== Aedes aegypti 5572836, Protein disulfide-isomerase ==

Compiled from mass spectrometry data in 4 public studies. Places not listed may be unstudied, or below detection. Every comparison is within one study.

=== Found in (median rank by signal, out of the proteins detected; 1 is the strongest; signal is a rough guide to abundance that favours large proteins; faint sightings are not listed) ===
Aag-2 cells	#150 of 1400 (1 study)
Aag-2 cells (Aedes aegypti with Chikungunya virus)	#150 of 1300 (1 study)
midgut	#250 of 2900 (1 study)
larva	#170 of 860 (1 study)
testis (Aedes aegypti with Wolbachia pipientis)	#350 of 2400 (1 study)
embryo (Aedes aegypti with Wolbachia pipientis)	#280 of 1000 (1 study)